**Mus musculus Neto2 – Neuropilin and tolloid-like protein 2**

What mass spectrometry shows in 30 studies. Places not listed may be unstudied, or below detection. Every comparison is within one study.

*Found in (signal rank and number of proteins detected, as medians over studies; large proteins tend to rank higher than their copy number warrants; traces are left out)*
- cerebrospinal fluid	#1300 of 1900 (1 study)
- prefrontal cortex	#3400 of 6200 (1 study)
- cerebral cortex	#3800 of 7200 (3 studies, 3500 to 3900)
- hippocampus	#3900 of 7700 (3 studies, 3800 to 4500)
- cortical neurons	#4100 of 7700 (2 studies, 3800 to 4400)
- striatum	#4100 of 7700 (2 studies, 3800 to 4500)
- brain	#4200 of 6900 (11 studies, middle half 3300 to 4500)
- cerebellum	#4000 of 6300 (4 studies, 2500 to 4900)
- thalamus	#5200 of 8800 (1 study)
- hippocampal neurons	#5500 of 8000 (1 study)
- primary neurons	#6000 of 9200 (1 study)

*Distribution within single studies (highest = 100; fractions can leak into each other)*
- cerebellum 100, cerebral cortex 56, hippocampus 49
- brain 100, kidney 34, liver 32

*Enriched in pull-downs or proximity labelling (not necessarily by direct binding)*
- light irradiation (100 mA) vs no light [biotin-labeled proteins enriched from mouse cerebellum after in vivo photo-proximity labeling with GRID2 nanobody Nb381-DBF and labeling reagent 3 (Hyd-PEG4-dBt)]: 3.1-fold (n=2)
- PSD95 turboID vs cytosolic turboID [streptavidin pull-downs of biotinylated proteins from mouse cortical neurons]: 2.8-fold (n=2)
- PSD95 turboID vs no turboID [streptavidin pull-downs of biotinylated proteins from mouse cortical neurons]: quantified only in PSD95 turboID (n=2)
- PSD95 intrabody-TurboID vs control TurboID, wild-type mice, 1 month [biotinylated proteins captured from hippocampal CA1 pyramidal neurons of mice]: 5.7-fold (n=4)
- PSD95 intrabody-TurboID vs control TurboID, AppNL-G-F mice, 1 month [biotinylated proteins captured from hippocampal CA1 pyramidal neurons of mice]: 6.1-fold (n=4)
- PSD95 intrabody-TurboID vs control TurboID, wild-type mice, 6 months [biotinylated proteins captured from hippocampal CA1 pyramidal neurons of mice]: 7.7-fold (n=4)
- PSD95 intrabody-TurboID vs control TurboID, AppNL-G-F mice, 6 months [biotinylated proteins captured from hippocampal CA1 pyramidal neurons of mice]: 7.2-fold (n=4); this study has 3 more such comparisons
- PSD-targeted TurboID vs no TurboID [streptavidin pull-downs from somatosensory cortex of Tlx3-Cre mice (layer 5 IT neurons)]: quantified only in Tlx3 PSD (n=2)
- PSD-targeted TurboID vs cytoplasmic TurboID [streptavidin pull-downs from somatosensory cortex of Tlx3-Cre mice (layer 5 IT neurons)]: 3-fold (n=3)
- PSD-targeted TurboID vs no TurboID [streptavidin pull-downs from somatosensory cortex of Sim1-Cre mice (layer 5 PT neurons)]: quantified only in Sim1 PSD (n=2)

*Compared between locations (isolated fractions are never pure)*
- kidney vs brain [Mus musculus]: 3-fold lower (n=2)
- liver vs brain [Mus musculus]: 3.2-fold lower (n=2)